## At5g39080 Uncharacterized protein in Arabidopsis thaliana

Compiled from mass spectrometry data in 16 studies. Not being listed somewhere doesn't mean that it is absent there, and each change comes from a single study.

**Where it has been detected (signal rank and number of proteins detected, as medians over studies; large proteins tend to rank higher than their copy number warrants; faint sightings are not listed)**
• seedling [#1900 of 4900 (6 studies, 1100 to 2700)]
• leaf [#1900 of 3200 (2 studies, 1500 to 2300)]
• leaf epidermis (Arabidopsis thaliana with Fusarium graminearum) [#2100 of 3600 (1 study)]
• leaf epidermis [#2200 of 3700 (1 study)]
• whole plant [#2700 of 4600 (2 studies, 2100 to 3300)]
• shoot [#3500 of 6100 (2 studies, 3300 to 3800)]

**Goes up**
• bpg2-2 mutant vs wild type — 3-day-old Arabidopsis thaliana seedlings — 3.2-fold (n=3)
• heterozygous uS10c deletion vs wild type — 3-day-old Arabidopsis thaliana seedlings — 3.4-fold (n=3)
• bpg2 mutant with heterozygous uS10c deletion vs wild type — 3-day-old Arabidopsis thaliana seedlings — 5-fold (n=3)
• carbon starvation vs control with carbon, in atg5 knockout — Arabidopsis thaliana plants — 1.6-fold (n=4)
• carbon starvation vs control with carbon, in atg7 knockout — Arabidopsis thaliana plants — 1.7-fold (n=4)
• carbon starvation vs control with carbon, in atg8 nine-gene mutant — Arabidopsis thaliana plants — 1.6-fold (n=4)

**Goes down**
• nitrogen starvation vs control with nitrogen — Arabidopsis thaliana Col-0 plants — 2.5-fold (n=4)

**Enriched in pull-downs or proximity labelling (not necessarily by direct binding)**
• GFP-AGO1 pull-down vs Col-0 (no GFP) control pull-down, both after 1 h at 37°C — anti-GFP pull-downs from Arabidopsis thaliana seedlings — quantified only in GFP-AGO1 bait (n=4)
• VRN1-FLAG line #37 IP vs IP in wild type without the transgene — anti-FLAG immunoprecipitates from crosslinked nuclei of Arabidopsis thaliana seedlings — 5.4-fold (n=2)